Secreted ookinete protein, putative (PF3D7_0513700), Plasmodium falciparum

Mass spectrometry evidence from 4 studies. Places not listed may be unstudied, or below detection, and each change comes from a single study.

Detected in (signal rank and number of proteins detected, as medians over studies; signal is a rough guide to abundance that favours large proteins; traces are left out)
  stage V gametocytes; #83 of 2300 (1 study)
  gametocytes; #930 of 3300 (2 studies, 210 to 1700)
  cultured cells; #1500 of 4100 (1 study)

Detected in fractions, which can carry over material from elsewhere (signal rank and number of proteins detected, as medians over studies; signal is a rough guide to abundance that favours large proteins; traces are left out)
  gametocytes, 25-35% sucrose fraction; #76 of 1600 (1 study)
  gametocytes, 35-45% sucrose fraction; #93 of 1700 (1 study)
  gametocytes, 45-60% sucrose fraction; #110 of 1700 (1 study)

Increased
  DPL deletion vs wild type, day 6, in Plasmodium falciparum IGP2 gametocytes in cultured human red blood cells: 2.3-fold (n=4)
  DPL deletion vs wild type, day 9, in Plasmodium falciparum IGP2 gametocytes in cultured human red blood cells: 1.6-fold (n=4)

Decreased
  GID1 knockout vs wild type, in Plasmodium falciparum parasites in cultured human red blood cells, whole cell lysate: 2.2-fold (n=5)
  GID2 knockout vs wild type, in Plasmodium falciparum parasites in cultured human red blood cells, whole cell lysate: 3.8-fold (n=5)
  GD1 knockout vs wild type, day 3, in Plasmodium falciparum gametocytes in cultured human red blood cells: 2.9-fold (n=5)
  GD1 knockout vs wild type, day 5, in Plasmodium falciparum gametocytes in cultured human red blood cells: 7.9-fold (n=5)